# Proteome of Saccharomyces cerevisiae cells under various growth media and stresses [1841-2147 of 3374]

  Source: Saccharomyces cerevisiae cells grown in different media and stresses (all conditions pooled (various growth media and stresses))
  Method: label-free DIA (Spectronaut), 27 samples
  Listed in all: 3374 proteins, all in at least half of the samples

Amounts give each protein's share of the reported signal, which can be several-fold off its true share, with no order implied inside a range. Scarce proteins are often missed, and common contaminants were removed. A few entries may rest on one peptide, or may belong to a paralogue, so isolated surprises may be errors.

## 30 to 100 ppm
  ACH1, Acetyl-CoA hydrolase
  AIM7, Protein AIM7
  ALG7, UDP-N-acetylglucosamine--dolichyl-phosphate N-acetylglucosaminephosphotransferase
  APD1, Actin patches distal protein 1
  ARH1, Probable NADPH:adrenodoxin oxidoreductase, mitochondrial
  ATM1, Iron-sulfur clusters transporter ATM1, mitochondrial
  BAR1, Barrierpepsin
  BCH1, Protein BCH1
  BET1, Protein transport protein BET1
  CBK1, Serine/threonine-protein kinase CBK1
  CCC1, Protein CCC1
  CDC24, Cell division control protein 24
  CDC39, General negative regulator of transcription subunit 1
  CFT2, Cleavage factor two protein 2
  CKI1, Choline kinase
  COQ6, Ubiquinone biosynthesis monooxygenase COQ6, mitochondrial
  COX7, Cytochrome c oxidase subunit 7, mitochondrial
  CSL4, Exosome complex component CSL4
  CTR9, RNA polymerase-associated protein CTR9
  CUS1, Cold sensitive U2 snRNA suppressor 1
  DBP9, ATP-dependent RNA helicase DBP9
  EAF7, Chromatin modification-related protein EAF7
  ENP2, Ribosome biogenesis protein ENP2
  ENT1, Epsin-1
  ENT5, Epsin-5
  ERG7, Lanosterol synthase ERG7
  FAU1, 5-formyltetrahydrofolate cyclo-ligase
  FRA1, Putative Xaa-Pro aminopeptidase FRA1
  FRQ1, Calcium-binding protein NCS-1
  FSH3, Family of serine hydrolases 3
  GCG1, Glutathione-specific gamma-glutamylcyclotransferase
  GEA2, ARF guanine-nucleotide exchange factor 2
  GIR2, Protein GIR2
  GNP1, High-affinity glutamine permease
  GPH1, Glycogen phosphorylase
  GPN3, GPN-loop GTPase 3
  GRX6, Monothiol glutaredoxin-6
  HIS6, 1-(5-phosphoribosyl)-5-[(5-phosphoribosylamino)methylideneamino] imidazole-4-carboxamide isomerase
  HNT2, Bis(5'-adenosyl)-triphosphatase
  HOC1, Putative glycosyltransferase HOC1
  HRB1, Serine/arginine (SR)-type shuttling mRNA binding protein HRB1
  HSF1, Heat shock transcription factor
  INM1, Inositol monophosphatase 1
  IZH2, ADIPOR-like receptor IZH2
  KIP1, Kinesin-like protein KIP1
  LEO1, RNA polymerase-associated protein LEO1
  LHS1, Heat shock protein 70 homolog LHS1
  LNP1, Endoplasmic reticulum junction formation protein lunapark
  LOA1, Lysophosphatidic acid:oleoyl-CoA acyltransferase 1
  LRO1, Phospholipid:diacylglycerol acyltransferase
  LRP1, Exosome complex protein LRP1
  MAK16, Protein MAK16
  MAS2, Mitochondrial-processing peptidase subunit alpha
  MEX67, mRNA export factor MEX67
  MGR3, Mitochondrial inner membrane i-AAA protease supercomplex subunit MGR3
  MLF3, Protein MLF3
  MOG1, Nuclear import protein MOG1
  MPE1, Protein MPE1
  MRN1, RNA-binding protein MRN1
  MRP51, Small ribosomal subunit protein bS1m
  MSS116, ATP-dependent RNA helicase MSS116, mitochondrial
  MYO1, Myosin-1
  NAN1, NET1-associated nuclear protein 1
  NNR2, ATP-dependent (S)-NAD(P)H-hydrate dehydratase
  NOP14, Nucleolar complex protein 14
  NOP9, Nucleolar protein 9
  NUP84, Nucleoporin NUP84
  OPI10, Protein OPI10
  OSM1, Fumarate reductase 2
  OST5, Dolichyl-diphosphooligosaccharide--protein glycosyltransferase subunit OST5
  OXA1, Mitochondrial inner membrane protein OXA1
  PDP3, NuA3 HAT complex component PDP3
  PEP3, Vacuolar membrane protein PEP3
  PKH1, Serine/threonine-protein kinase PKH1
  POX1, Acyl-coenzyme A oxidase
  PPA2, Inorganic pyrophosphatase, mitochondrial
  PRP19, Pre-mRNA-processing factor 19
  PSP1, Protein PSP1
  PTI1, Protein PTI1
  PTM1, Membrane protein PTM1
  RAS1, Ras-like protein 1
  RKR1, E3 ubiquitin-protein ligase listerin
  RPB10, DNA-directed RNA polymerases I, II, and III subunit RPABC5
  RPB5, DNA-directed RNA polymerases I, II, and III subunit RPABC1
  RPO31, DNA-directed RNA polymerase III subunit RPC1
  RRP15, Ribosomal RNA-processing protein 15
  RRP9, Ribosomal RNA-processing protein 9
  RSC9, Chromatin structure-remodeling complex subunit RSC9
  SAM35, Sorting assembly machinery 35 kDa subunit
  SAP155, SIT4-associating protein SAP155
  SAP190, SIT4-associating protein SAP190
  SCM4, Protein SCM4
  SDH1, Succinate dehydrogenase [ubiquinone] flavoprotein subunit, mitochondrial
  SDS3, Transcriptional regulatory protein SDS3
  SEC22, Protein transport protein SEC22
  SEG2, Eisosome protein SEG2
  SET1, Histone-lysine N-methyltransferase, H3 lysine-4 specific
  SHE3, SWI5-dependent HO expression protein 3
  SKG6, Protein SKG6
  SMB1, Small nuclear ribonucleoprotein-associated protein B
  SNF1, Carbon catabolite-derepressing protein kinase
  SNX3, Sorting nexin-3
  SOF1, Protein SOF1
  SPC2, Signal peptidase complex subunit 2
  SPT15, TATA-box-binding protein
  SRY1, L-threo-3-hydroxyaspartate ammonia-lyase
  STE7, Serine/threonine-protein kinase STE7
  TAE1, Alpha N-terminal protein methyltransferase 1
  TAF12, SAGA complex/transcription factor TFIID complex subunit TAF12
  TAF4, Transcription initiation factor TFIID subunit 4
  TFC1, Transcription factor tau 95 kDa subunit
  TFG1, Transcription initiation factor IIF subunit alpha
  TMA23, Protein TMA23
  TOM1, E3 ubiquitin-protein ligase TOM1
  TOP2, DNA topoisomerase 2
  TRM44, tRNA (uracil-O(2)-)-methyltransferase
  TRS31, Trafficking protein particle complex subunit 31
  UBA4, Adenylyltransferase and sulfurtransferase UBA4
  UTP13, U3 small nucleolar RNA-associated protein 13
  UTP25, U3 small nucleolar RNA-associated protein 25
  VBA4, Vacuolar basic amino acid transporter 4
  VPS35, Vacuolar protein sorting-associated protein 35
  VPS5, Vacuolar protein sorting-associated protein 5
  VPS75, Vacuolar protein sorting-associated protein 75
  VTH1/VTH2, VPS10 homolog 1
  YBR053C, Uncharacterized protein YBR053C
  YCK1, Casein kinase I homolog 1
  YGR127W, Uncharacterized protein YGR127W
  YIP5, Protein YIP5
  YJU3, Monoglyceride lipase
  YLR460C, Uncharacterized protein YLR460C
  YML131W, Uncharacterized membrane protein YML131W
  YMR090W, UPF0659 protein YMR090W
  YMR31, Alpha-ketoglutarate dehydrogenase subunit 4, mitochondrial
  YNR034W-A, Uncharacterized protein YNR034W-A
  YPR089W, Dilute domain-containing protein YPR089W
  YPR098C, Uncharacterized mitochondrial outer membrane protein YPR098C
  YRA2, RNA annealing protein YRA2

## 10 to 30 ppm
  ABD1, mRNA cap guanine-N(7) methyltransferase
  ADP1, Probable ATP-dependent permease
  AIM41, Altered inheritance of mitochondria protein 41, mitochondrial
  AMS1, Alpha-mannosidase
  ANB1, Eukaryotic translation initiation factor 5A-2
  APT2, Adenine phosphoribosyltransferase 2
  AST1, Protein AST1
  AST2, Protein AST2
  ATG18, Autophagy-related protein 18
  ATG8, Autophagy-related protein 8
  ATP11, Protein ATP11, mitochondrial
  ATP19, ATP synthase subunit K, mitochondrial
  BET4, Geranylgeranyl transferase type-2 subunit alpha
  BFR2, Protein BFR2
  BRE1, E3 ubiquitin-protein ligase BRE1
  BRE2, COMPASS component BRE2
  BUD23, 18S rRNA (guanine(1575)-N(7))-methyltransferase
  CBP3, Protein CBP3, mitochondrial
  CDC31, Cell division control protein 31
  CDC50, Phospholipid-transporting ATPase accessory subunit CDC50
  CHS1, Chitin synthase 1
  COX12, Cytochrome c oxidase subunit 12, mitochondrial
  CST26, 2-acyl-1-lysophosphatidylinositol acyltransferase
  CWH43, Protein CWH43
  DCP1, mRNA-decapping enzyme subunit 1
  DID4, DOA4-independent degradation protein 4
  DIP5, Dicarboxylic amino acid permease
  DOS2, Protein DOS2
  DSS4, Protein DSS4
  ECM1, Shuttling pre-60S factor ECM1
  EFM1, Protein-lysine N-methyltransferase EFM1
  ELP4, Elongator complex protein 4
  EMW1, Essential for maintenance of the cell wall protein 1
  EPS1, ER-retained PMA1-suppressing protein 1
  FAP7, Adenylate kinase isoenzyme 6 homolog FAP7
  FAT1, Very long-chain fatty acid transport protein
  FCF2, rRNA-processing protein FCF2
  FLC1, Flavin carrier protein 1
  FLC2, Flavin carrier protein 2
  FMP10, Uncharacterized mitochondrial membrane protein FMP10
  FPK1, Flippase kinase 1
  FSH2, Family of serine hydrolases 2
  GAD1, Glutamate decarboxylase
  GGA1, ADP-ribosylation factor-binding protein GGA1
  GIP3, GLC7-interacting protein 3
  GLO1, Glyoxalase I
  GPA1, Guanine nucleotide-binding protein alpha-1 subunit
  HAL5, Serine/threonine-protein kinase HAL5
  HOS3, Histone deacetylase HOS3
  HPR1, THO complex subunit HPR1
  IES6, Chromatin-remodeling complex subunit IES6
  IKI1, Elongator complex protein 5
  ILM1, Protein ILM1
  IPI3, Pre-rRNA-processing protein IPI3
  IXR1, Intrastrand cross-link recognition protein
  KEI1, Inositol phosphorylceramide synthase regulatory subunit KEI1
  LAA1, AP-1 accessory protein LAA1
  LAG2, Cullin-associated NEDD8-dissociated protein 1 homolog
  LCB4, Sphingoid long chain base kinase 4
  LCP5, U3 small nucleolar ribonucleoprotein protein LCP5
  MAD2, Mitotic spindle checkpoint component MAD2
  MAK11, Protein MAK11
  MCY1, Putative mitochondrial cysteine synthase
  MDJ1, DnaJ homolog 1, mitochondrial
  MDL2, ATP-dependent permease MDL2, mitochondrial
  MLS1, Malate synthase 1
  MNL2, Putative endoplasmic reticulum mannosidase MNL2
  MOB1, DBF2 kinase activator protein MOB1
  MRD1, Multiple RNA-binding domain-containing protein 1
  MRH4, ATP-dependent RNA helicase MRH4, mitochondrial
  MRP21, Small ribosomal subunit protein bS21m
  MRPL22, Large ribosomal subunit protein uL22m
  MRPL23, Large ribosomal subunit protein uL13m
  MRPL33, Large ribosomal subunit protein uL30m
  MRPL50, Large ribosomal subunit protein bL9m
  NCB2, Negative cofactor 2 complex subunit beta
  NNR1, NAD(P)H-hydrate epimerase
  NOB1, 20S-pre-rRNA D-site endonuclease NOB1
  NOP16, Nucleolar protein 16
  NRK1, Nicotinamide riboside kinase
  NSA1, Ribosome biogenesis protein NSA1
  NUC1, Mitochondrial nuclease
  NUP157, Nucleoporin NUP157
  NUP60, Nucleoporin NUP60
  OM45, Mitochondrial outer membrane protein OM45
  PAN3, PAN2-PAN3 deadenylation complex subunit PAN3
  PBR1, Uncharacterized oxidoreductase YNL181W
  POM152, Nucleoporin POM152
  PPN1, Endopolyphosphatase
  PRP39, Pre-mRNA-processing factor 39
  PTA1, Pre-tRNA-processing protein PTA1
  PTC2, Protein phosphatase 2C homolog 2
  PUS4, tRNA pseudouridine synthase 4
  PWP2, Periodic tryptophan protein 2
  PXP2, Peroxisomal protein 2
  PXR1, Protein PXR1
  QCR6, Cytochrome b-c1 complex subunit 6, mitochondrial
  REG1, Resistance to glucose repression protein 1
  RET1, DNA-directed RNA polymerase III subunit RPC2
  REX4, RNA exonuclease 4
  RFC1, Replication factor C subunit 1
  RGD1, RHO GTPase-activating protein RGD1
  RHB1, GTP-binding protein RHB1
  RHO5, GTP-binding protein RHO5
  RIP1, Cytochrome b-c1 complex subunit Rieske, mitochondrial
  ROK1, ATP-dependent RNA helicase ROK1
  RPB9, DNA-directed RNA polymerase II subunit RPB9
  RPC17, DNA-directed RNA polymerase III subunit RPC9
  RPF1, Ribosome production factor 1
  RPP1, Ribonuclease P/MRP protein subunit RPP1
  RRF1, Ribosome-recycling factor, mitochondrial
  RRP36, rRNA biogenesis protein RRP36
  RRP46, Exosome complex component RRP46
  RRP6, Exosome complex exonuclease RRP6
  RSC58, Chromatin structure-remodeling complex protein RSC58
  RSC6, Chromatin structure-remodeling complex protein RSC6
  RSM19, Small ribosomal subunit protein uS19m
  RSM23, Small ribosomal subunit protein mS29
  RSR1, Ras-related protein RSR1
  RTK1, Probable serine/threonine-protein kinase RTK1
  RUD3, GRIP domain-containing protein RUD3
  SCP1, Transgelin
  SDC1, COMPASS component SDC1
  SDO1, Ribosome maturation protein SDO1
  SEC62, Translocation protein SEC62
  SGD1, Suppressor of glycerol defect protein 1
  SGT1, Protein SGT1
  SKI3, Superkiller protein 3
  SLU7, Pre-mRNA-splicing factor SLU7
  SMF3, Iron transporter SMF3
  SMY2, Protein SMY2
  SOL1, 6-phosphogluconolactonase-like protein 1
  SPC34, DASH complex subunit SPC34
  SPE1, Ornithine decarboxylase
  SRN2, Protein SRN2
  SRP101, Signal recognition particle receptor subunit alpha homolog
  SUA5, Threonylcarbamoyl-AMP synthase
  SWI6, Regulatory protein SWI6
  TAF2, Transcription initiation factor TFIID subunit 2
  TDA2, Topoisomerase I damage affected protein 2
  TIM21, Mitochondrial import inner membrane translocase subunit TIM21
  TIM54, Mitochondrial import inner membrane translocase subunit TIM54
  TKL2, Transketolase 2
  TMC1, AN1-type zinc finger protein TMC1
  TOM71, Protein TOM71
  TOR1, Serine/threonine-protein kinase TOR1
  TRM9, tRNA (carboxymethyluridine(34)-5-O)-methyltransferase
  TRP1, N-(5'-phosphoribosyl)anthranilate isomerase
  TY1B-PR2, Transposon Ty1-PR2 Gag-Pol polyprotein
  UBA2, Ubiquitin-activating enzyme E1-like
  URK1, Uridine kinase
  UTP6, U3 small nucleolar RNA-associated protein 6
  UTP7, U3 small nucleolar RNA-associated protein 7
  VPH2, Vacuolar ATPase assembly integral membrane protein VPH2
  VPS24, Vacuolar protein-sorting-associated protein 24
  VPS4, Vacuolar protein sorting-associated protein 4
  WHI3, Protein WHI3
  WTM2, Transcriptional modulator WTM2
  YCH1, CDC25-like phosphatase YCH1
  YER079W, Uncharacterized protein YER079W
  YJR142W, Uncharacterized protein YJR142W
  YMR310C, Putative methyltransferase YMR310C
  YOR1, Oligomycin resistance ATP-dependent permease YOR1
  YPK1, Serine/threonine-protein kinase YPK1
  YPL245W, Uncharacterized protein YPL245W
  YPT32, GTP-binding protein YPT32/YPT11
  YTA12, Mitochondrial inner membrane m-AAA protease component YTA12
  YTA6, Probable 26S proteasome subunit YTA6
  ZNG1, Zinc-regulated GTPase metalloprotein activator 1